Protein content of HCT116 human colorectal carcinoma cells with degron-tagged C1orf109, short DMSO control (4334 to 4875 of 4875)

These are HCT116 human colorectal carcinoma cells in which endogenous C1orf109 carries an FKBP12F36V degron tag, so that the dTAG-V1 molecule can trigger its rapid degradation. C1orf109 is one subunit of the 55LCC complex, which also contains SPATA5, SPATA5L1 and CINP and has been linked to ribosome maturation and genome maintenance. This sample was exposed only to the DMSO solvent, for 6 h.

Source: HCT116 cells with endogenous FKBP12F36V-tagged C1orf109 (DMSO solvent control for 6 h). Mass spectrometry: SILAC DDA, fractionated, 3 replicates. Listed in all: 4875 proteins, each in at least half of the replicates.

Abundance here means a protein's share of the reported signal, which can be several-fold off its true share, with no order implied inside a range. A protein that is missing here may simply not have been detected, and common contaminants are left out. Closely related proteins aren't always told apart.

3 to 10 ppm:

| gene name | description |
| --- | --- |
| ABCA2 | ATP-binding cassette sub-family A member 2 |
| ABCB8 | Mitochondrial potassium channel ATP-binding subunit |
| ACTR6 | Actin-related protein 6 |
| ADAP1 | Arf-GAP with dual PH domain-containing protein 1 |
| AFG2A | ATPase family gene 2 protein homolog A |
| AFTPH | Aftiphilin |
| AGA | N(4)-(beta-N-acetylglucosaminyl)-L-asparaginase |
| ALAD | Delta-aminolevulinic acid dehydratase |
| ALG6 | Dolichyl pyrophosphate Man9GlcNAc2 alpha-1,3-glucosyltransferase |
| ANKIB1 | Ankyrin repeat and IBR domain-containing protein 1 |
| ANKRD11 | Ankyrin repeat domain-containing protein 11 |
| ANKRD13A | Ankyrin repeat domain-containing protein 13A |
| APOBEC3C | DNA dC->dU-editing enzyme APOBEC-3C |
| ARB2A | Cotranscriptional regulator ARB2A |
| ARFGEF2 | Brefeldin A-inhibited guanine nucleotide-exchange protein 2 |
| ARHGAP5 | Rho GTPase-activating protein 5 |
| ARHGEF5 | Rho guanine nucleotide exchange factor 5 |
| ARMC9 | LisH domain-containing protein ARMC9 |
| ARPIN | Arpin |
| ARSA | Arylsulfatase A |
| ASF1B | Histone chaperone ASF1B |
| ASPM | Abnormal spindle-like microcephaly-associated protein |
| ATF2 | Cyclic AMP-dependent transcription factor ATF-2 |
| ATP7A | Copper-transporting ATPase 1 |
| ATPAF1 | ATP synthase mitochondrial F1 complex assembly factor 1 |
| AURKB | Aurora kinase B |
| BAD | Bcl2-associated agonist of cell death |
| BCKDHB | 2-oxoisovalerate dehydrogenase subunit beta, mitochondrial |
| BECN1 | Beclin-1 |
| BLOC1S1 | Biogenesis of lysosome-related organelles complex 1 subunit 1 |
| BLZF1 | Golgin-45 |
| C17orf75 | Protein Njmu-R1 |
| C18orf32 | UPF0729 protein C18orf32 |
| C2CD2 | C2 domain-containing protein 2 |
| C6orf89 | Bombesin receptor-activated protein C6orf89 |
| CACUL1 | CDK2-associated and cullin domain-containing protein 1 |
| CALCOCO1 | Calcium-binding and coiled-coil domain-containing protein 1 |
| CAMK1D | Calcium/calmodulin-dependent protein kinase type 1D |
| CANT1 | Soluble calcium-activated nucleotidase 1 |
| CAPN5 | Calpain-5 |
| CASKIN2 | Caskin-2 |
| CASP8AP2 | CASP8-associated protein 2 |
| CC2D1A | Coiled-coil and C2 domain-containing protein 1A |
| CCDC127 | Coiled-coil domain-containing protein 127 |
| CCNA2 | Cyclin-A2 |
| CD274 | Programmed cell death 1 ligand 1 |
| CD320 | CD320 antigen |
| CDC34 | Ubiquitin-conjugating enzyme E2 R1 |
| CDCA8 | Borealin |
| CDKAL1 | Threonylcarbamoyladenosine tRNA methylthiotransferase |
| CDS1 | Phosphatidate cytidylyltransferase 1 |
| CDYL | Chromodomain Y-like protein |
| CHEK2 | Serine/threonine-protein kinase Chk2 |
| CHPF2 | Chondroitin sulfate glucuronyltransferase |
| CIB1 | Calcium and integrin-binding protein 1 |
| CIP2A | Protein CIP2A |
| CKAP2 | Cytoskeleton-associated protein 2 |
| CKS1B | Cyclin-dependent kinases regulatory subunit 1 |
| CLASP2 | CLIP-associating protein 2 |
| CLASRP | CLK4-associating serine/arginine rich protein |
| CLN6 | Ceroid-lipofuscinosis neuronal protein 6 |
| CLP1 | Polyribonucleotide 5'-hydroxyl-kinase Clp1 |
| CNOT11 | CCR4-NOT transcription complex subunit 11 |
| CNOT2 | CCR4-NOT transcription complex subunit 2 |
| CNOT6 | CCR4-NOT transcription complex subunit 6 |
| COBL | Protein cordon-bleu |
| COMMD10 | COMM domain-containing protein 10 |
| COMMD2 | COMM domain-containing protein 2 |
| COMMD9 | COMM domain-containing protein 9 |
| CORO2A | Coronin-2A |
| CPNE2 | Copine-2 |
| CRACR2A | EF-hand calcium-binding domain-containing protein 4B |
| CREB1 | Cyclic AMP-responsive element-binding protein 1 |
| CSTF2T | Cleavage stimulation factor subunit 2 tau variant |
| CTDSPL2 | CTD small phosphatase-like protein 2 |
| CTPS2 | CTP synthase 2 |
| CUEDC1 | CUE domain-containing protein 1 |
| CWC25 | Pre-mRNA-splicing factor CWC25 homolog |
| CYBRD1 | Plasma membrane ascorbate-dependent reductase CYBRD1 |
| DAPK3 | Death-associated protein kinase 3 |
| DCAF16 | DDB1- and CUL4-associated factor 16 |
| DCTN5 | Dynactin subunit 5 |
| DDX59 | Probable ATP-dependent RNA helicase DDX59 |
| DHX33 | ATP-dependent RNA helicase DHX33 |
| DLGAP5 | Disks large-associated protein 5 |
| DNAJB2 | DnaJ homolog subfamily B member 2 |
| DNTTIP1 | Deoxynucleotidyltransferase terminal-interacting protein 1 |
| DSN1 | Kinetochore-associated protein DSN1 homolog |
| DVL1/DVL1P1 | Segment polarity protein dishevelled homolog DVL-1 |
| DVL3 | Segment polarity protein dishevelled homolog DVL-3 |
| E2F3 | Transcription factor E2F3 |
| EDRF1 | Erythroid differentiation-related factor 1 |
| EED | Polycomb protein EED |
| EEF2K | Eukaryotic elongation factor 2 kinase |
| EFNB1 | Ephrin-B1 |
| EGFL7 | Epidermal growth factor-like protein 7 |
| EMC3 | ER membrane protein complex subunit 3 |
| EMSY | BRCA2-interacting transcriptional repressor EMSY |
| EPHB4 | Ephrin type-B receptor 4 |
| ERCC1 | DNA excision repair protein ERCC-1 |
| ERCC4 | DNA repair endonuclease XPF |
| ERI3 | ERI1 exoribonuclease 3 |
| ERICH1 | Glutamate-rich protein 1 |
| EXOSC9 | Exosome complex component RRP45 |
| FADD | FAS-associated death domain protein |
| FAM83G | Protein FAM83G |
| FAM89A | Protein FAM89A |
| FANCD2 | Fanconi anemia group D2 protein |
| FASTKD1 | FAST kinase domain-containing protein 1, mitochondrial |
| FBXO3 | F-box only protein 3 |
| FCHO2 | F-BAR domain only protein 2 |
| FHAD1 | Forkhead-associated domain-containing protein 1 |
| FHL3 | Four and a half LIM domains protein 3 |
| FIBP | Acidic fibroblast growth factor intracellular-binding protein |
| FKBP14 | Peptidyl-prolyl cis-trans isomerase FKBP14 |
| FRA10AC1 | Protein FRA10AC1 |
| FSAF1 | 40S small subunit processome assembly factor 1 |
| FSD1 | Fibronectin type III and SPRY domain-containing protein 1 |
| FTSJ1 | tRNA (cytidine(32)/guanosine(34)-2'-O)-methyltransferase |
| FUT8 | Alpha-(1,6)-fucosyltransferase |
| GALNT1 | Polypeptide N-acetylgalactosaminyltransferase 1 |
| GALT | Galactose-1-phosphate uridylyltransferase |
| GDE1 | Glycerophosphodiester phosphodiesterase 1 |
| GINS4 | DNA replication complex GINS protein SLD5 |
| GLMN | Glomulin |
| GNPDA2 | Glucosamine-6-phosphate deaminase 2 |
| GOLGA1 | Golgin subfamily A member 1 |
| GOLIM4 | Golgi integral membrane protein 4 |
| GOLPH3L | Golgi phosphoprotein 3-like |
| GPAT4 | Glycerol-3-phosphate acyltransferase 4 |
| GPN1 | GPN-loop GTPase 1 |
| GPRC5C | G-protein coupled receptor family C group 5 member C |
| GRHL2 | Grainyhead-like protein 2 homolog |
| GSDMD | Gasdermin-D |
| HAUS6 | HAUS augmin-like complex subunit 6 |
| HDAC6 | Protein deacetylase HDAC6 |
| HELZ | Probable helicase with zinc finger domain |
| HERPUD1 | Homocysteine-responsive endoplasmic reticulum-resident ubiquitin-like domain member 1 protein |
| HERPUD2 | Homocysteine-responsive endoplasmic reticulum-resident ubiquitin-like domain member 2 protein |
| HMG20A | High mobility group protein 20A |
| HMGCR | 3-hydroxy-3-methylglutaryl-coenzyme A reductase |
| HMGN2 | Non-histone chromosomal protein HMG-17 |
| HPSE | Heparanase |
| ICMT | Protein-S-isoprenylcysteine O-methyltransferase |
| ID1 | DNA-binding protein inhibitor ID-1 |
| INPP5K | Inositol polyphosphate 5-phosphatase K |
| ITSN1 | Intersectin-1 |
| KCTD10 | BTB/POZ domain-containing adapter for CUL3-mediated RhoA degradation protein 3 |
| KDF1 | Keratinocyte differentiation factor 1 |
| KIF11 | Kinesin-like protein KIF11 |
| KIF15 | Kinesin-like protein KIF15 |
| KIF1B | Kinesin-like protein KIF1B |
| KIF2C | Kinesin-like protein KIF2C |
| KLC4 | Kinesin light chain 4 |
| KLHL7 | Kelch-like protein 7 |
| KRT20 | Keratin, type I cytoskeletal 20 |
| LAMTOR4 | Ragulator complex protein LAMTOR4 |
| LDLRAP1 | Low density lipoprotein receptor adapter protein 1 |
| LIAS | Lipoyl synthase, mitochondrial |
| LMBR1 | Limb region 1 protein homolog |
| LMO7 | LIM domain only protein 7 |
| LNX2 | Ligand of Numb protein X 2 |
| LPGAT1 | Acyl-CoA:lysophosphatidylglycerol acyltransferase 1 |
| LYRM4 | LYR motif-containing protein 4 |
| LZTS2 | Leucine zipper putative tumor suppressor 2 |
| MACO1 | Macoilin |
| MANBA | Beta-mannosidase |
| MAPK15 | Mitogen-activated protein kinase 15 |
| MAPK8 | Mitogen-activated protein kinase 8 |
| MBD1 | Methyl-CpG-binding domain protein 1 |
| MCRIP1 | Mapk-regulated corepressor-interacting protein 1 |
| MDK | Midkine |
| MED19 | Mediator of RNA polymerase II transcription subunit 19 |
| MED21 | Mediator of RNA polymerase II transcription subunit 21 |
| MED31 | Mediator of RNA polymerase II transcription subunit 31 |
| METAP1D | Methionine aminopeptidase 1D, mitochondrial |
| MFN1 | Mitofusin-1 |
| MICALL1 | MICAL-like protein 1 |
| MICOS13 | MICOS complex subunit MIC13 |
| MLKL | Mixed lineage kinase domain-like protein |
| MLXIPL | Carbohydrate-responsive element-binding protein |
| MMP15 | Matrix metalloproteinase-15 |
| MOCS2 | Molybdopterin synthase sulfur carrier subunit |
| MPG | DNA-3-methyladenine glycosylase |
| MPP2 | MAGUK p55 subfamily member 2 |
| MRS2 | Magnesium transporter MRS2 homolog, mitochondrial |
| MSMO1 | Methylsterol monooxygenase 1 |
| MTG1 | Mitochondrial ribosome-associated GTPase 1 |
| MTMR6 | Phosphatidylinositol-3,5-bisphosphate 3-phosphatase MTMR6 |
| MTNAP1 | Mitochondrial nucleoid-associated protein 1 |
| MYRF | Myelin regulatory factor |
| NAA16 | N-alpha-acetyltransferase 16, NatA auxiliary subunit |
| NAAA | N-acylethanolamine-hydrolyzing acid amidase |
| NAF1 | H/ACA ribonucleoprotein complex non-core subunit NAF1 |
| NCAPD3 | Condensin-2 complex subunit D3 |
| NCAPH2 | Condensin-2 complex subunit H2 |
| NCBP2AS2 | Protein NCBP2AS2 |
| NCOA3 | Nuclear receptor coactivator 3 |
| NDC80 | Kinetochore protein NDC80 homolog |
| NDUFA11 | NADH dehydrogenase [ubiquinone] 1 alpha subcomplex subunit 11 |
| NDUFAF5 | Arginine-hydroxylase NDUFAF5, mitochondrial |
| NDUFAF6 | NADH dehydrogenase (ubiquinone) complex I, assembly factor 6 |
| NECAP1 | Adaptin ear-binding coat-associated protein 1 |
| NECTIN3 | Nectin-3 |
| NEK7/NEK6 | Serine/threonine-protein kinase Nek7 |
| NEMP1 | Nuclear envelope integral membrane protein 1 |
| NFXL1 | NF-X1-type zinc finger protein NFXL1 |
| NLRX1 | NLR family member X1 |
| NMRAL1 | NmrA-like family domain-containing protein 1 |
| NOS1AP | Carboxyl-terminal PDZ ligand of neuronal nitric oxide synthase protein |
| NOVA2 | RNA-binding protein Nova-2 |
| NPC1L1 | NPC1-like intracellular cholesterol transporter 1 |
| NRBF2 | Nuclear receptor-binding factor 2 |
| NRF1 | Nuclear respiratory factor 1 |
| NSD2 | Histone-lysine N-methyltransferase NSD2 |
| NSD3 | Histone-lysine N-methyltransferase NSD3 |
| NT5DC2 | 5'-nucleotidase domain-containing protein 2 |
| NUBPL | Iron-sulfur cluster transfer protein NUBPL |
| NUDT12 | NAD-capped RNA hydrolase NUDT12 |
| NUSAP1 | Nucleolar and spindle-associated protein 1 |
| NVL | Nuclear valosin-containing protein-like |
| OASL | 2'-5'-oligoadenylate synthase-like protein |
| OCC1 | Overexpressed in colon carcinoma 1 protein |
| OFD1 | Centriole and centriolar satellite protein OFD1 |
| OGFOD2 | 2-oxoglutarate and iron-dependent oxygenase domain-containing protein 2 |
| OMA1 | Metalloendopeptidase OMA1, mitochondrial |
| ORMDL2/ORMDL1 | ORM1-like protein 2 |
| OSBPL5 | Oxysterol-binding protein-related protein 5 |
| OTUD7B | OTU domain-containing protein 7B |
| PAFAH2 | Platelet-activating factor acetylhydrolase 2, cytoplasmic |
| PALM3 | Paralemmin-3 |
| PALS1 | Protein PALS1 |
| PANK2 | Pantothenate kinase 2 |
| PATZ1 | POZ-, AT hook-, and zinc finger-containing protein 1 |
| PCYOX1L | Prenylcysteine oxidase 1-like |
| PDE2A | cGMP-dependent 3',5'-cyclic phosphodiesterase |
| PDRG1 | p53 and DNA damage-regulated protein 1 |
| PFKFB2 | 6-phosphofructo-2-kinase/fructose-2,6-bisphosphatase 2 |
| PHF2 | Lysine-specific demethylase PHF2 |
| PI4KB | Phosphatidylinositol 4-kinase beta |
| PIGG | GPI ethanolamine phosphate transferase 2, catalytic subunit |
| PIP4P1 | Type 1 phosphatidylinositol 4,5-bisphosphate 4-phosphatase |
| PKIB | cAMP-dependent protein kinase inhibitor beta |
| PLAUR | Urokinase plasminogen activator surface receptor |
| PLEK2 | Pleckstrin-2 |
| PLEKHF1 | Pleckstrin homology domain-containing family F member 1 |
| PLEKHF2 | Pleckstrin homology domain-containing family F member 2 |
| PLSCR1 | Phospholipid scramblase 1 |
| POLL | DNA polymerase lambda |
| PPFIA3 | Liprin-alpha-3 |
| PPIL2 | RING-type E3 ubiquitin-protein ligase PPIL2 |
| PPM1F | Protein phosphatase 1F |
| PPP1CC | Serine/threonine-protein phosphatase PP1-gamma catalytic subunit |
| PPP1R11 | E3 ubiquitin-protein ligase PPP1R11 |
| PPP2CA | Serine/threonine-protein phosphatase 2A catalytic subunit alpha isoform |
| PPP2R5C | Serine/threonine-protein phosphatase 2A 56 kDa regulatory subunit gamma isoform |
| PRKAB1 | 5'-AMP-activated protein kinase subunit beta-1 |
| PRKCZ | Protein kinase C zeta type |
| PSMG4 | Proteasome assembly chaperone 4 |
| PUDP | Pseudouridine-5'-phosphatase |
| QPCTL | Glutaminyl-peptide cyclotransferase-like protein |
| QSER1 | Glutamine and serine-rich protein 1 |
| RAB11FIP4 | Rab11 family-interacting protein 4 |
| RAB12 | Ras-related protein Rab-12 |
| RAB4A | Ras-related protein Rab-4A |
| RABAC1 | Prenylated Rab acceptor protein 1 |
| RABEPK | Rab9 effector protein with kelch motifs |
| RABL3 | Rab-like protein 3 |
| RABL6 | Rab-like protein 6 |
| RAC3 | Ras-related C3 botulinum toxin substrate 3 |
| RAD18 | E3 ubiquitin-protein ligase RAD18 |
| RALGAPA1 | Ral GTPase-activating protein subunit alpha-1 |
| RALGAPA2 | Ral GTPase-activating protein subunit alpha-2 |
| RAVER2 | Ribonucleoprotein PTB-binding 2 |
| RBCK1 | RanBP-type and C3HC4-type zinc finger-containing protein 1 |
| RBFA | Putative ribosome-binding factor A, mitochondrial |
| RBKS | Ribokinase |
| RBM38/RBM24 | RNA-binding protein 38 |
| RBM4B | RNA-binding protein 4B |
| RCOR1 | REST corepressor 1 |
| RHOBTB3 | Rho-related BTB domain-containing protein 3 |
| RHOD | Rho-related GTP-binding protein RhoD |
| RIMOC1 | RAB7A-interacting MON1-CCZ1 complex subunit 1 |
| RIPK1 | Receptor-interacting serine/threonine-protein kinase 1 |
| RMND1 | Required for meiotic nuclear division protein 1 homolog |
| RMND5A | E3 ubiquitin-protein transferase RMND5A |
| RNASEH1 | Ribonuclease H1 |
| RNF10 | E3 ubiquitin-protein ligase RNF10 |
| RNF123 | E3 ubiquitin-protein ligase RNF123 |
| RNF31 | E3 ubiquitin-protein ligase RNF31 |
| RNF7 | RING-box protein 2 |
| RPP25 | Ribonuclease P protein subunit p25 |
| RRAGA/RRAGB | Ras-related GTP-binding protein A |
| RREB1 | Ras-responsive element-binding protein 1 |
| RSRC1 | Serine/Arginine-related protein 53 |
| RTN2 | Reticulon-2 |
| RWDD4 | RWD domain-containing protein 4 |
| SC5D | Lathosterol oxidase |
| SCAI | Protein SCAI |
| SCOC | Short coiled-coil protein |
| SELENOH | Selenoprotein H |
| SELENOO | Protein adenylyltransferase SelO, mitochondrial |
| SEPTIN3 | Neuronal-specific septin-3 |
| SERINC5 | Serine incorporator 5 |
| SH2D3A | SH2 domain-containing protein 3A |
| SHCBP1 | SHC SH2 domain-binding protein 1 |
| SIRT7 | NAD-dependent protein deacetylase sirtuin-7 |
| SLAIN2 | SLAIN motif-containing protein 2 |
| SLC19A1 | Reduced folate transporter |
| SLC1A4 | Neutral amino acid transporter A |
| SLCO4A1 | Solute carrier organic anion transporter family member 4A1 |
| SMAD3 | Mothers against decapentaplegic homolog 3 |
| SMAD4 | Mothers against decapentaplegic homolog 4 |
| SMIM20 | Small integral membrane protein 20 |
| SNF8 | Vacuolar-sorting protein SNF8 |
| SNTB1 | Beta-1-syntrophin |
| SNX11 | Sorting nexin-11 |
| SNX8 | Sorting nexin-8 |
| SORBS3 | Vinexin |
| SORL1 | Sortilin-related receptor |
| SORT1 | Sortilin |
| SP3 | Transcription factor Sp3 |
| SPC24 | Kinetochore protein Spc24 |
| SS18 | Protein SSXT |
| STBD1 | Starch-binding domain-containing protein 1 |
| STK11IP | Serine/threonine-protein kinase 11-interacting protein |
| STK38L | Serine/threonine-protein kinase 38-like |
| SYTL4 | Synaptotagmin-like protein 4 |
| TAB1 | TGF-beta-activated kinase 1 and MAP3K7-binding protein 1 |
| TADA1 | Transcriptional adapter 1 |
| TAF1/TAF1L | Transcription initiation factor TFIID subunit 1 |
| TAF2 | Transcription initiation factor TFIID subunit 2 |
| TAF6L | TAF6-like RNA polymerase II p300/CBP-associated factor-associated factor 65 kDa subunit 6L |
| TAF8 | Transcription initiation factor TFIID subunit 8 |
| TAPBP | Tapasin |
| TBC1D22A | TBC1 domain family member 22A |
| TBX3 | T-box transcription factor TBX3 |
| TCAF1 | TRPM8 channel-associated factor 1 |
| TCIRG1 | V-type proton ATPase 116 kDa subunit a 3 |
| TDRKH | Tudor and KH domain-containing protein |
| TEFM | Transcription elongation factor, mitochondrial |
| TERF1 | Telomeric repeat-binding factor 1 |
| TEX2 | Testis-expressed protein 2 |
| TFAP2A/TFAP2E/TFAP2B | Transcription factor AP-2-alpha |
| TFAP4 | Transcription factor AP-4 |
| TIMP1 | Metalloproteinase inhibitor 1 |
| TLCD1 | TLC domain-containing protein 1 |
| TMED8 | Protein TMED8 |
| TMEM126B | Complex I assembly factor TMEM126B, mitochondrial |
| TMEM160 | Transmembrane protein 160 |
| TMEM259 | Membralin |
| TMEM68 | DGAT1/2-independent enzyme synthesizing storage lipids |
| TNFRSF10D | Tumor necrosis factor receptor superfamily member 10D |
| TPPP | Tubulin polymerization-promoting protein |
| TRAF6 | TNF receptor-associated factor 6 |
| TRAPPC2L | Trafficking protein particle complex subunit 2-like protein |
| TRIM11 | E3 ubiquitin-protein ligase TRIM11 |
| TRIM24 | Transcription intermediary factor 1-alpha |
| TRIP13 | Pachytene checkpoint protein 2 homolog |
| TRMT61B | tRNA (adenine(58)-N(1))-methyltransferase, mitochondrial |
| TSEN2 | tRNA-splicing endonuclease subunit Sen2 |
| TSEN54 | tRNA-splicing endonuclease subunit Sen54 |
| TSPAN6 | Tetraspanin-6 |
| TUBGCP3 | Gamma-tubulin complex component 3 |
| TXNDC9 | Thioredoxin domain-containing protein 9 |
| TYMS | Thymidylate synthase |
| UBE2E2 | Ubiquitin-conjugating enzyme E2 E2 |
| UGT8 | 2-hydroxyacylsphingosine 1-beta-galactosyltransferase |
| UNC13D | Protein unc-13 homolog D |
| UNC93B1 | Protein unc-93 homolog B1 |
| UQCC6 | Ubiquinol-cytochrome c reductase complex assembly factor 6 |
| USP46/USP12 | Ubiquitin carboxyl-terminal hydrolase 46 |
| USP47 | Ubiquitin carboxyl-terminal hydrolase 47 |
| UVSSA | UV-stimulated scaffold protein A |
| VAMP2 | Vesicle-associated membrane protein 2 |
| VGF | Neurosecretory protein VGF |
| VPS36 | Vacuolar protein-sorting-associated protein 36 |
| VPS51 | Vacuolar protein sorting-associated protein 51 homolog |
| VPS53 | Vacuolar protein sorting-associated protein 53 homolog |
| WDR4 | tRNA (guanine-N(7)-)-methyltransferase non-catalytic subunit WDR4 |
| WLS | Protein wntless homolog |
| XIAP | E3 ubiquitin-protein ligase XIAP |
| YDJC | Carbohydrate deacetylase |
| YIPF2 | Protein YIPF2 |
| YIPF3 | Protein YIPF3 |
| ZBTB10 | Zinc finger and BTB domain-containing protein 10 |
| ZBTB7A | Zinc finger and BTB domain-containing protein 7A |
| ZDHHC20 | Palmitoyltransferase ZDHHC20 |
| ZFY/ZFX | Zinc finger Y-chromosomal protein |
| ZFYVE19 | Abscission/NoCut checkpoint regulator |
| ZMIZ2 | Zinc finger MIZ domain-containing protein 2 |
| ZMYM3 | Zinc finger MYM-type protein 3 |
| ZNF277 | Zinc finger protein 277 |
| ZNF316 | Zinc finger protein 316 |
| ZNF740 | Zinc finger protein 740 |
| ZNF800 | Zinc finger protein 800 |

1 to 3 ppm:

| gene name | description |
| --- | --- |
| A0A1B0GUL7 |  |
| ABCC5 | ATP-binding cassette sub-family C member 5 |
| AGFG2 | Arf-GAP domain and FG repeat-containing protein 2 |
| AGO3 | Protein argonaute-3 |
| AGPAT4 | 1-acyl-sn-glycerol-3-phosphate acyltransferase delta |
| AGTPBP1 | Cytosolic carboxypeptidase 1 |
| AHCYL1 | S-adenosylhomocysteine hydrolase-like protein 1 |
| AHR | Aryl hydrocarbon receptor |
| ALKBH2 | DNA oxidative demethylase ALKBH2 |
| ALPP | Alkaline phosphatase, placental type |
| APOL2 | Apolipoprotein L2 |
| BLTP2 | Bridge-like lipid transfer protein family member 2 |
| C1orf122 | Uncharacterized protein C1orf122 |
| CAPS | Calcyphosine |
| CCM2 | Cerebral cavernous malformations 2 protein |
| CDCA2 | Cell division cycle-associated protein 2 |
| CDK5RAP2 | CDK5 regulatory subunit-associated protein 2 |
| CDKN1C | Cyclin-dependent kinase inhibitor 1C |
| CEP135 | Centrosomal protein of 135 kDa |
| CFAP410 | Cilia- and flagella-associated protein 410 |
| CHM | Rab proteins geranylgeranyltransferase component A 1 |
| CLCN2 | Chloride channel protein 2 |
| CLSTN1 | Calsyntenin-1 |
| CNTRL | Centriolin |
| COMP | Cartilage oligomeric matrix protein |
| CTBS | Di-N-acetylchitobiase |
| CTIF | CBP80/20-dependent translation initiation factor |
| CYTH1 | Cytohesin-1 |
| DAGLB | Diacylglycerol lipase-beta |
| DGAT1 | Diacylglycerol O-acyltransferase 1 |
| DKK1/DKK2 | Dickkopf-related protein 1 |
| DLG5 | Disks large homolog 5 |
| DNAJC21 | DnaJ homolog subfamily C member 21 |
| DNAJC25 | DnaJ homolog subfamily C member 25 |
| DPY19L4 | Probable C-mannosyltransferase DPY19L4 |
| DTX3L | E3 ubiquitin-protein ligase DTX3L |
| DUSP9 | Dual specificity protein phosphatase 9 |
| DYM | Dymeclin |
| ELFN2 | Protein phosphatase 1 regulatory subunit 29 |
| ESCO1 | N-acetyltransferase ESCO1 |
| FA2H | Fatty acid 2-hydroxylase |
| FBLIM1 | Filamin-binding LIM protein 1 |
| FBXO6 | F-box only protein 6 |
| FDX2 | Ferredoxin-2, mitochondrial |
| FGFR1OP2 | FGFR1 oncogene partner 2 |
| FOXJ3 | Forkhead box protein J3 |
| GGT1/GGT3P/GGT2P | Glutathione hydrolase 1 proenzyme |
| GORASP1 | Golgi reassembly-stacking protein 1 |
| GXYLT1 | Glucoside xylosyltransferase 1 |
| GZF1 | GDNF-inducible zinc finger protein 1 |
| HAUS5 | HAUS augmin-like complex subunit 5 |
| IFT25 | Intraflagellar transport protein 25 homolog |
| IMPA2 | Inositol monophosphatase 2 |
| ITPRIP | Inositol 1,4,5-trisphosphate receptor-interacting protein |
| KIF18A | Kinesin-like protein KIF18A |
| KNL1 | Outer kinetochore KNL1 complex subunit KNL1 |
| LY6D | Lymphocyte antigen 6D |
| LZTR1 | Leucine-zipper-like transcriptional regulator 1 |
| MAD2L1BP | MAD2L1-binding protein |
| MAGEA3 | Melanoma-associated antigen 3 |
| MAPKAP1 | Target of rapamycin complex 2 subunit MAPKAP1 |
| MBIP | MAP3K12-binding inhibitory protein 1 |
| MED7 | Mediator of RNA polymerase II transcription subunit 7 |
| MFSD9 | Major facilitator superfamily domain-containing protein 9 |
| MICAL1 | [F-actin]-monooxygenase MICAL1 |
| MICAL3 | [F-actin]-monooxygenase MICAL3 |
| MLF2 | Myeloid leukemia factor 2 |
| MRPL10 | Large ribosomal subunit protein uL10m |
| MSL1 | Male-specific lethal 1 homolog |
| MSX1 | Homeobox protein MSX-1 |
| MTCL2 | Microtubule cross-linking factor 2 |
| MTERF1 | Transcription termination factor 1, mitochondrial |
| MTERF4 | Transcription termination factor 4, mitochondrial |
| MYCBP2 | E3 ubiquitin-protein ligase MYCBP2 |
| MYORG | Myogenesis-regulating glycosidase |
| NLRP1 | NACHT, LRR and PYD domains-containing protein 1 |
| NTSR1 | Neurotensin receptor type 1 |
| NUDT16 | U8 snoRNA-decapping enzyme |
| NUFIP1 | FMR1-interacting protein NUFIP1 |
| PAN3 | PAN2-PAN3 deadenylation complex subunit PAN3 |
| PDCL | Phosducin-like protein |
| PEX12 | Peroxisome assembly protein 12 |
| PHLDA3 | Pleckstrin homology-like domain family A member 3 |
| PLP2 | Proteolipid protein 2 |
| POLE4 | DNA polymerase epsilon subunit 4 |
| PRR14 | Proline-rich protein 14 |
| PXMP2 | Peroxisomal membrane protein 2 |
| RAB27B | Ras-related protein Rab-27B |
| RAB33B | Ras-related protein Rab-33B |
| RAD51C | DNA repair protein RAD51 homolog 3 |
| RARS2 | Probable arginine--tRNA ligase, mitochondrial |
| RBM41 | RNA-binding protein 41 |
| RBPMS | RNA-binding protein with multiple splicing |
| RBPMS2 | RNA-binding protein with multiple splicing 2 |
| REPIN1 | DNA-binding protein REPIN1 |
| REST | RE1-silencing transcription factor |
| RNF170 | E3 ubiquitin-protein ligase RNF170 |
| RRN3 | RNA polymerase I-specific transcription initiation factor RRN3 |
| SAP30 | Histone deacetylase complex subunit SAP30 |
| SARDH | Sarcosine dehydrogenase, mitochondrial |
| SCAMP4 | Secretory carrier-associated membrane protein 4 |
| SELENON | Selenoprotein N |
| SEMA3B | Semaphorin-3B |
| SGSM3 | Small G protein signaling modulator 3 |
| SKI | Ski oncogene |
| SLC18B1 | MFS-type transporter SLC18B1 |
| SLC7A6 | Y+L amino acid transporter 2 |
| SLC7A6OS | Probable RNA polymerase II nuclear localization protein SLC7A6OS |
| SPC25 | Kinetochore protein Spc25 |
| SPIRE1 | Protein spire homolog 1 |
| SPRYD4 | SPRY domain-containing protein 4 |
| STX2 | Syntaxin-2 |
| TAOK3 | Serine/threonine-protein kinase TAO3 |
| TARS3 | Threonine--tRNA ligase 2, cytoplasmic |
| TCF3 | Transcription factor E2-alpha |
| TCP11L1 | T-complex protein 11-like protein 1 |
| TESC | Calcineurin B homologous protein 3 |
| TMEM51 | Transmembrane protein 51 |
| TRAF7 | E3 ubiquitin-protein ligase TRAF7 |
| TTC7B | Tetratricopeptide repeat protein 7B |
| TTF1 | Transcription termination factor 1 |
| UBE2E1 | Ubiquitin-conjugating enzyme E2 E1 |
| UBXN8 | UBX domain-containing protein 8 |
| USP33 | Ubiquitin carboxyl-terminal hydrolase 33 |
| USP43 | Ubiquitin carboxyl-terminal hydrolase 43 |
| VPS50 | Syndetin |
| VSIR | V-type immunoglobulin domain-containing suppressor of T-cell activation |
| WDFY3 | WD repeat and FYVE domain-containing protein 3 |
| WDR45B | WD repeat domain phosphoinositide-interacting protein 3 |
| WWTR1 | WW domain-containing transcription regulator protein 1 |
| XPO6 | Exportin-6 |
| YJU2B | Probable splicing factor YJU2B |
| ZBTB1 | Zinc finger and BTB domain-containing protein 1 |
| ZBTB48 | Zinc finger and BTB domain-containing protein 48 |
| ZNF217 | Zinc finger protein 217 |
| ZNF503 | Zinc finger protein 503 |
| ZNF655 | Zinc finger protein 655 |

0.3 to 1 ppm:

| gene name | name |
| --- | --- |
| CUTA | Protein CutA |
| CYTH3 | Cytohesin-3 |
| DPH7 | Diphthine methyltransferase |
| EPHB3 | Ephrin type-B receptor 3 |
| NPAT | Protein NPAT |
| SCAND1 | SCAN domain-containing protein 1 |
| SDC3 | Syndecan-3 |
| STK33 | Serine/threonine-protein kinase 33 |

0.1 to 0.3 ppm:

| gene name | description |
| --- | --- |
| PCGF3 | Polycomb group RING finger protein 3 |